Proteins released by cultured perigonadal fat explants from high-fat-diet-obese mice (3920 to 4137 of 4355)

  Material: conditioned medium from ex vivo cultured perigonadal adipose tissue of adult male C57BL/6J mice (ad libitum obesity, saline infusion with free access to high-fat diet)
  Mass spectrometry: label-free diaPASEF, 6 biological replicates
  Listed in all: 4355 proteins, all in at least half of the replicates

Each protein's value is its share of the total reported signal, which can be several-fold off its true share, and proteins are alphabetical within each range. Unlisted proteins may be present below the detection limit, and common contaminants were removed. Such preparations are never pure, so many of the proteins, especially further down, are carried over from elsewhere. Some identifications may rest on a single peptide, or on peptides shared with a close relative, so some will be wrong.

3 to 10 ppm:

| gene | protein name | usual location |
| --- | --- | --- |
| Abcb8 | Mitochondrial potassium channel ATP-binding subunit | mitochondrion |
| Acox3 | Peroxisomal acyl-coenzyme A oxidase 3 | peroxisome |
| Acp2 | Lysosomal acid phosphatase | lysosome |
| Acvr1b | Activin receptor type-1B | cell membrane |
| Adamts5 | A disintegrin and metalloproteinase with thrombospondin motifs 5 | secreted and extracellular space |
| Adprm | Manganese-dependent ADP-ribose/CDP-alcohol diphosphatase |  |
| Agfg2 | Arf-GAP domain and FG repeat-containing protein 2 |  |
| Akr1c18 | Aldo-keto reductase family 1 member C18 | cytoplasm |
| Ampd2 | AMP deaminase 2 |  |
| Anapc5 | Anaphase-promoting complex subunit 5 | nucleus and cytoplasm |
| Angpt2 | Angiopoietin-2 | secreted |
| Ap3m2 | AP-3 complex subunit mu-2 | Golgi and cytoplasmic vesicle membrane |
| Arl1 | ADP-ribosylation factor-like protein 1 | Golgi and membrane |
| Arl2bp | ADP-ribosylation factor-like protein 2-binding protein | cytoplasm and mitochondrion |
| Asf1a | Histone chaperone ASF1A | nucleus and chromosome |
| Aspn | Asporin | secreted and extracellular space |
| Bcap29 | B-cell receptor-associated protein 29 | endoplasmic reticulum |
| Bckdha | 2-oxoisovalerate dehydrogenase subunit alpha, mitochondrial | mitochondrion |
| Birc6 | Dual E2 ubiquitin-conjugating enzyme/E3 ubiquitin-protein ligase BIRC6 | Golgi and endosome |
| Bmper | BMP-binding endothelial regulator protein | secreted |
| C1qtnf1 | Complement C1q tumor necrosis factor-related protein 1 | secreted |
| Cables1 | CDK5 and ABL1 enzyme substrate 1 | nucleus and cytoplasm |
| Camk2g | Calcium/calmodulin-dependent protein kinase type II subunit gamma | sarcoplasmic reticulum membrane |
| Camlg | Guided entry of tail-anchored proteins factor CAMLG | endoplasmic reticulum |
| Carmil1 | F-actin-uncapping protein LRRC16A | cytoplasm and cytoskeleton |
| Ccl21b/Ccl21c | C-C motif chemokine 21b | secreted |
| Cd209d | CD209 antigen-like protein D | membrane |
| Cd63 | CD63 antigen | cell membrane and lysosome |
| Cfap36 | Cilia- and flagella-associated protein 36 | nucleus and cytoplasm |
| Chst15 | Carbohydrate sulfotransferase 15 | Golgi |
| Chtop | Chromatin target of PRMT1 protein | nucleus and nucleolus |
| Clasp1 | CLIP-associating protein 1 | cytoplasm and cytoskeleton |
| Cnpy3 | Protein canopy homolog 3 | endoplasmic reticulum |
| Crabp1 | Cellular retinoic acid-binding protein 1 | cytoplasm |
| Crisp2 | Cysteine-rich secretory protein 2 | secreted |
| Cryzl2 | Quinone oxidoreductase-like protein 2 |  |
| Csnk1d | Casein kinase I isoform delta | cytoplasm and nucleus |
| Csnk1g3 | Casein kinase I isoform gamma-3 | cytoplasm |
| Ctsf | Cathepsin F | lysosome |
| Cxcl12 | Stromal cell-derived factor 1 | secreted |
| Dab2ip | Disabled homolog 2-interacting protein | cytoplasm and cell membrane |
| Dcaf11 | DDB1- and CUL4-associated factor 11 |  |
| Dennd1a | DENN domain-containing protein 1A | cytoplasmic vesicle and clathrin-coated vesicle membrane |
| Dip2a | Disco-interacting protein 2 homolog A | cell membrane and mitochondrion |
| Dkk3 | Dickkopf-related protein 3 | secreted |
| Dock1 | Dedicator of cytokinesis protein 1 | cytoplasm and membrane |
| Dph6 | Diphthine--ammonia ligase |  |
| Eefsec | Selenocysteine-specific elongation factor | cytoplasm and nucleus |
| Evi2b | Protein EVI2B | membrane |
| Exoc2 | Exocyst complex component 2 | midbody and midbody ring |
| Exosc1 | Exosome complex component CSL4 | nucleus and nucleolus |
| Fam177a1 | Protein FAM177A1 |  |
| Fer | Tyrosine-protein kinase Fer | cytoplasm and cytoskeleton |
| Fig4 | Polyphosphoinositide phosphatase | endosome membrane |
| Flot1 | Flotillin-1 | cell membrane and endosome |
| Flt4 | Vascular endothelial growth factor receptor 3 | cell membrane and cytoplasm |
| Fmo5 | Flavin-containing monooxygenase 5 | microsome membrane and endoplasmic reticulum |
| Fn3krp | Ketosamine-3-kinase |  |
| Fstl3 | Follistatin-related protein 3 | secreted and nucleus |
| Fut11 | GDP-fucose protein O-fucosyltransferase 4 | endoplasmic reticulum |
| Gab1 | GRB2-associated-binding protein 1 |  |
| Gabpa | GA-binding protein alpha chain | nucleus |
| Galnt2 | Polypeptide N-acetylgalactosaminyltransferase 2 | Golgi and secreted |
| Gba1 | Lysosomal acid glucosylceramidase | lysosome |
| Gcat | 2-amino-3-ketobutyrate coenzyme A ligase, mitochondrial | mitochondrion and nucleus |
| Gfod2 | Glucose-fructose oxidoreductase domain-containing protein 2 | secreted and extracellular space |
| Golim4 | Golgi integral membrane protein 4 | Golgi and endosome membrane |
| Golt1b | Vesicle transport protein GOT1B | Golgi |
| Grsf1 | G-rich sequence factor 1 | mitochondrion |
| Gulp1 | PTB domain-containing engulfment adapter protein 1 | cytoplasm |
| Hacd3 | Very-long-chain (3R)-3-hydroxyacyl-CoA dehydratase 3 | endoplasmic reticulum |
| Hbs1l | HBS1-like protein | cytoplasm |
| Hddc3 | Guanosine-3',5'-bis(diphosphate) 3'-pyrophosphohydrolase MESH1 |  |
| Hmgcl | Hydroxymethylglutaryl-CoA lyase, mitochondrial | mitochondrion and peroxisome |
| Homer3 | Homer protein homolog 3 | cytoplasm and postsynaptic density |
| Hsd11b1 | 11-beta-hydroxysteroid dehydrogenase 1 | endoplasmic reticulum |
| Hspa14 | Heat shock 70 kDa protein 14 | cytoplasm and cytosol |
| Hyal1 | Hyaluronidase-1 | secreted and lysosome |
| Hycc2 | Hyccin 2 | cytoplasm and cytosol |
| Idnk | Probable gluconokinase |  |
| Ifih1 | Interferon-induced helicase C domain-containing protein 1 | cytoplasm and nucleus |
| Ift20 | Intraflagellar transport protein 20 homolog | Golgi and cytoplasm |
| Igfbp2 | Insulin-like growth factor-binding protein 2 | secreted |
| Ighv2-4 | Immunoglobulin heavy variable 2-4 |  |
| Ilkap | Integrin-linked kinase-associated serine/threonine phosphatase 2C | cytoplasm |
| Inip | SOSS complex subunit C | nucleus |
| Inpp5d | Phosphatidylinositol 3,4,5-trisphosphate 5-phosphatase 1 | cytoplasm and cell membrane |
| Irs2 | Insulin receptor substrate 2 | cytoplasm and cytosol |
| Iws1 | Protein IWS1 homolog | nucleus |
| Kptn | KICSTOR complex protein kaptin | lysosome and cell projection |
| Kxd1 | KxDL motif-containing protein 1 | lysosome |
| Lama3 | Laminin subunit alpha-3 | secreted and extracellular space |
| Lemd3 | Inner nuclear membrane protein Man1 | nucleus |
| Lipt2 | Octanoyl-[acyl-carrier-protein]:protein N-octanoyltransferase LIPT2, mitochondrial | mitochondrion |
| Lpgat1 | Acyl-CoA:lysophosphatidylglycerol acyltransferase 1 | endoplasmic reticulum |
| Lrrc40 | Leucine-rich repeat-containing protein 40 |  |
| Lss | Lanosterol synthase | endoplasmic reticulum |
| Map4k4 | Mitogen-activated protein kinase kinase kinase kinase 4 | cytoplasm |
| Mapda | N6-Methyl-AMP deaminase |  |
| Mbp | Myelin basic protein | myelin membrane and cytoplasm |
| Mff | Mitochondrial fission factor | mitochondrion and peroxisome |
| Mical1 | [F-actin]-monooxygenase MICAL1 | cytoplasm and cytoskeleton |
| Micall1 | MICAL-like protein 1 | recycling endosome membrane and late endosome membrane |
| Mlst8 | Target of rapamycin complex subunit LST8 | lysosome and cytoplasm |
| Morf4l1 | Mortality factor 4-like protein 1 | nucleus |
| Mpc1 | Mitochondrial pyruvate carrier 1 | mitochondrion |
| Mrto4 | mRNA turnover protein 4 homolog | nucleus and nucleolus |
| Myo18a | Unconventional myosin-XVIIIa | Golgi and cytoplasm |
| N4bp1 | NEDD4-binding protein 1 | cytoplasm and cytosol |
| Ncf1 | Neutrophil cytosol factor 1 | cytoplasm and cytosol |
| Ndufa10 | NADH dehydrogenase [ubiquinone] 1 alpha subcomplex subunit 10, mitochondrial | mitochondrion |
| Nebl | LIM zinc-binding domain-containing Nebulette | cytoplasm |
| Nelfa | Negative elongation factor A | nucleus |
| Nop58 | Nucleolar protein 58 | nucleus and nucleolus |
| Notch2 | Neurogenic locus notch homolog protein 2 | cell membrane and nucleus |
| Nsmaf | Protein FAN |  |
| Nt5dc1 | 5'-nucleotidase domain-containing protein 1 |  |
| Nudt8 | Mitochondrial coenzyme A diphosphatase NUDT8 | mitochondrion |
| Nxt2 | NTF2-related export protein 2 | nucleus and cytoplasm |
| Odr4 | Protein odr-4 homolog | membrane |
| Olfml2b | Olfactomedin-like protein 2B | secreted |
| Otud4 | OTU domain-containing protein 4 | cytoplasm and nucleus |
| Padi4 | Protein-arginine deiminase type-4 | cytoplasm and nucleus |
| Parp9 | Protein mono-ADP-ribosyltransferase PARP9 | cytoplasm and cytosol |
| Pcm1 | Pericentriolar material 1 protein | cytoplasm and cytoskeleton |
| Pdgfrb | Platelet-derived growth factor receptor beta | cell membrane and cytoplasmic vesicle |
| Pdk2 | [Pyruvate dehydrogenase (acetyl-transferring)] kinase isozyme 2, mitochondrial | mitochondrion |
| Pdpk1 | 3-phosphoinositide-dependent protein kinase 1 | cytoplasm and nucleus |
| Pecr | Peroxisomal trans-2-enoyl-CoA reductase | peroxisome |
| Phax | Phosphorylated adapter RNA export protein | nucleus and nucleoplasm |
| Phf5a | PHD finger-like domain-containing protein 5A | nucleus |
| Pik3c3 | Phosphatidylinositol 3-kinase catalytic subunit type 3 | midbody and late endosome |
| Pip4k2b | Phosphatidylinositol 5-phosphate 4-kinase type-2 beta | endoplasmic reticulum and cell membrane |
| Plekha2 | Pleckstrin homology domain-containing family A member 2 | cytoplasm and cell membrane |
| Plekhf2 | Pleckstrin homology domain-containing family F member 2 | early endosome membrane and endoplasmic reticulum |
| Pnpt1 | Polyribonucleotide nucleotidyltransferase 1, mitochondrial | cytoplasm and mitochondrion |
| Ppfia3 | Liprin-alpha-3 | cytoplasm and cytoplasmic vesicle |
| Ppp1r37 | Protein phosphatase 1 regulatory subunit 37 |  |
| Prkce | Protein kinase C epsilon type | cytoplasm and cytoskeleton |
| Prkci | Protein kinase C iota type | cytoplasm and membrane |
| Prp4k | Serine/threonine-protein kinase PRP4 homolog | nucleus and chromosome |
| Prpf8 | Pre-mRNA-processing-splicing factor 8 | nucleus |
| Prss27 | Serine protease 27 | secreted |
| Psmg4 | Proteasome assembly chaperone 4 |  |
| Ptpn12 | Tyrosine-protein phosphatase non-receptor type 12 | cytoplasm and cell junction |
| Ptprk | Receptor-type tyrosine-protein phosphatase kappa | membrane |
| Ptprs | Receptor-type tyrosine-protein phosphatase S | cell membrane and cell projection |
| Pus10 | tRNA pseudouridine synthase Pus10 | nucleus and cytoplasm |
| Q8C3W1 | Uncharacterized protein C1orf198 homolog | cytoplasm |
| R3hcc1 | R3H and coiled-coil domain-containing protein 1 |  |
| Rab31 | Ras-related protein Rab-31 | early endosome and Golgi |
| Rbbp5 | Retinoblastoma-binding protein 5 | nucleus |
| Rbms1 | RNA-binding motif, single-stranded-interacting protein 1 | nucleus |
| Rgs7bp | Regulator of G-protein signaling 7-binding protein | nucleus and cytoplasm |
| Ripk2 | Receptor-interacting serine/threonine-protein kinase 2 | cytoplasm and cell membrane |
| Rnps1 | RNA-binding protein with serine-rich domain 1 | nucleus and cytoplasm |
| Rpl22l1 | Ribosomal protein eL22-like 1 |  |
| Rpp30 | Ribonuclease P protein subunit p30 | nucleus and nucleolus |
| Rtf2 | Replication termination factor 2 | chromosome |
| S100b | Protein S100-B | cytoplasm and nucleus |
| Scarf1 | Scavenger receptor class F member 1 | membrane |
| Sco2 | Protein SCO2 homolog, mitochondrial | mitochondrion |
| Sec62 | Translocation protein SEC62 | endoplasmic reticulum |
| Selp | P-selectin | cell membrane |
| Sf3a3 | Splicing factor 3A subunit 3 | nucleus |
| Sfrp5 | Secreted frizzled-related protein 5 | secreted |
| Sh2b1 | SH2B adapter protein 1 | cytoplasm and membrane |
| Sh2b2 | SH2B adapter protein 2 | cytoplasm and cell membrane |
| Sil1 | Nucleotide exchange factor SIL1 | endoplasmic reticulum |
| Slc12a4 | Solute carrier family 12 member 4 | cell membrane |
| Slc27a4 | Long-chain fatty acid transport protein 4 | endoplasmic reticulum |
| Slc7a6os | Probable RNA polymerase II nuclear localization protein SLC7A6OS | cytoplasm and nucleus |
| Slirp | SRA stem-loop-interacting RNA-binding protein, mitochondrial | mitochondrion and nucleus |
| Smarca5 | SWI/SNF-related matrix-associated actin-dependent regulator of chromatin subfamily A member 5 | nucleus and chromosome |
| Smcr8 | Guanine nucleotide exchange protein SMCR8 | cytoplasm and nucleus |
| Smpdl3b | Acid sphingomyelinase-like phosphodiesterase 3b | secreted and cell membrane |
| Snw1 | SNW domain-containing protein 1 | nucleus |
| Spaca4 | Sperm acrosome membrane-associated protein 4 | cell membrane and cytoplasmic vesicle |
| Spast | Spastin | membrane and endoplasmic reticulum |
| Spats2 | Spermatogenesis-associated serine-rich protein 2 | cytoplasm |
| Specc1 | Cytospin-B | nucleus and membrane |
| Spryd4 | SPRY domain-containing protein 4 |  |
| Spta1 | Spectrin alpha chain, erythrocytic 1 | cytoplasm and cytoskeleton |
| Srr | Serine racemase |  |
| Sult1c2 | Sulfotransferase 1C2 | cytoplasm and lysosome |
| Supv3l1 | ATP-dependent RNA helicase SUPV3L1, mitochondrial | nucleus and mitochondrion |
| Svs4 | Seminal vesicle secretory protein 4 | secreted and extracellular space |
| Synj2bp | Synaptojanin-2-binding protein | mitochondrion and cytoplasm |
| Synm | Synemin | cytoplasm and cytoskeleton |
| Tgfbr1 | TGF-beta receptor type-1 | cell membrane and cell junction |
| Tgtp2/Tgtp1 | T-cell-specific guanine nucleotide triphosphate-binding protein 2 | cytoplasm and endoplasmic reticulum |
| Thbs4 | Thrombospondin-4 | endoplasmic reticulum and sarcoplasmic reticulum |
| Tigar | Fructose-2,6-bisphosphatase TIGAR | cytoplasm and nucleus |
| Tinagl1 | Tubulointerstitial nephritis antigen-like | secreted |
| Tle3 | Transducin-like enhancer protein 3 | nucleus |
| Tmed9 | Transmembrane emp24 domain-containing protein 9 | endoplasmic reticulum and Golgi |
| Tmod1 | Tropomodulin-1 | cytoplasm and cytoskeleton |
| Tnc | Tenascin | secreted and extracellular space |
| Trappc10 | Trafficking protein particle complex subunit 10 | Golgi |
| Trmt6 | tRNA (adenine(58)-N(1))-methyltransferase non-catalytic subunit TRM6 | nucleus |
| Ttc33 | Tetratricopeptide repeat protein 33 |  |
| Ttc5 | Tetratricopeptide repeat protein 5 | nucleus and cytoplasm |
| Uba6 | Ubiquitin-like modifier-activating enzyme 6 |  |
| Ube4b | Ubiquitin conjugation factor E4 B | cytoplasm and nucleus |
| Ufsp1 | Ufm1-specific protease 1 | cytoplasm and cytosol |
| Uri1 | Unconventional prefoldin RPB5 interactor | nucleus and cytoplasm |
| Usp19 | Ubiquitin carboxyl-terminal hydrolase 19 | endoplasmic reticulum |
| Usp24 | Ubiquitin carboxyl-terminal hydrolase 24 |  |
| Vipas39 | Spermatogenesis-defective protein 39 homolog | cytoplasm and cytoplasmic vesicle |
| Vps37c | Vacuolar protein sorting-associated protein 37C | late endosome membrane |
| Vps51 | Vacuolar protein sorting-associated protein 51 homolog | Golgi and recycling endosome |
| Vrk1 | Serine/threonine-protein kinase VRK1 | nucleus and cytoplasm |
| Wwc2 | Protein WWC2 | cytoplasm and cytosol |
| Yipf5 | Protein YIPF5 | Golgi and cytoplasmic vesicle |
| Zfand5 | AN1-type zinc finger protein 5 | cytoplasm |
| Znf326 | DBIRD complex subunit ZNF326 | nucleus |
| Zpbp | Zona pellucida-binding protein 1 | cytoplasmic vesicle and secretory vesicle |
| Zzef1 | Zinc finger ZZ-type and EF-hand domain-containing protein 1 |  |